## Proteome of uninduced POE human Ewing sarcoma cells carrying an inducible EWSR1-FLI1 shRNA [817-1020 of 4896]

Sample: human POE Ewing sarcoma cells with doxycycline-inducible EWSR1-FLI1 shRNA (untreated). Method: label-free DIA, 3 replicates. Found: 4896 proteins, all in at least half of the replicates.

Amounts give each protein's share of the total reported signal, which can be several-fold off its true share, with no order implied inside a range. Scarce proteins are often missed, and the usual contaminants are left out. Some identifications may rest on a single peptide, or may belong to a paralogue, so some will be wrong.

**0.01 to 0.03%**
- ACO1
- ACTL6A
- AGL
- AGPS
- AIMP2
- ALDH18A1
- ALPL
- ANXA7
- AP1B1
- AP2A2
- AP2M1
- AP3B1
- APAF1
- APMAP
- ARF4
- ARFGAP2
- ARHGEF2
- ARIH2
- ARPC3
- ATL3
- ATP5MG
- ATP5PB
- BCAP31
- BCAT1
- BID
- BLOC1S6
- BOD1L1
- BOP1
- BPNT1
- CAMSAP2
- CAPZA2
- CARS2
- CBR3
- CCDC47
- CD63
- CEP135
- CHORDC1
- CLUH
- CORO1B
- CORO1C
- CPSF3
- CPSF6
- CRKL
- CRMP1
- CSNK2B
- CTNNA1
- CTTN
- CYCS
- DCTN3
- DDX18
- DIABLO
- DNAJB11
- DNAJC7
- DNAJC9
- DNM2
- DRG1
- DYNC1I2
- DYNLL1
- EDF1
- EFHD1
- EMC1
- EML4
- EPHA2
- ERAL1
- EWSR1
- FAF2
- FARSA
- FCF1
- FCGRT
- FLNC
- FXR2
- GAA
- GLOD4
- GNAI3
- GNB1
- GSTM3
- GTPBP4
- HADH
- HCFC1
- HDAC1
- HMGB1
- HMGCS1
- HP1BP3
- HPS3
- IDE
- ITGB1
- KDSR
- KIF23
- LAMA3
- LASP1
- LSS
- MACROH2A1
- MACROH2A2
- MAGED2
- MAGI3
- MAP1A
- MARCKS
- MDN1
- MOV10
- MTPAP
- NACA2
- NAP1L4
- NAT10
- NAXE
- NCBP1
- NDUFA9
- NEDD4L
- NIPSNAP1
- NOLC1
- NSF
- NUDT21
- NUP133
- OGA
- P4HA1
- PDHA1
- PELP1
- PGAM4
- PGM2L1
- PHYHD1
- PITPNB
- PITRM1
- PKP1
- PLCD1
- PLCG1
- PLD3
- PLS3
- PMVK
- POLR2B
- PPA2
- PPIP5K2
- PPME1
- PPP6R3
- PRDX4
- PRKAR1A
- PRPF6
- PSMA3
- PSMB3
- PSMD5
- PSME2
- PSME3
- PSPH
- RAB10
- RAB1A
- RAB21
- RABGAP1
- RALY
- RANBP2
- RBBP7
- RCC1
- RECQL
- REM1
- RNPS1
- RPAP3
- RRM2
- SAFB
- SARNP
- SCAMP3
- SCYL2
- SDHA
- SEC22B
- SERPINB6
- SH3PXD2B
- SMARCC2
- SMU1
- SNRNP40
- SNRPA
- SNX1
- SNX5
- SRCAP
- SRP54
- SRPRB
- SRSF2
- SSBP1
- SSR4
- STAT1
- SUB1
- SUGT1
- SYNE2
- TBCD
- THOP1
- TIMM44
- TJP1
- TNKS1BP1
- TOMM22
- TOMM40
- TOMM70
- TOP1
- TOP2A
- TPP2
- TRIP12
- TSFM
- TUBA8
- TXLNA
- UBXN1
- UFL1
- USP11
- UTP20
- VAPA
- VBP1
- VPS35
- WDR12
- XPNPEP1
- ZNF532
- ZNF638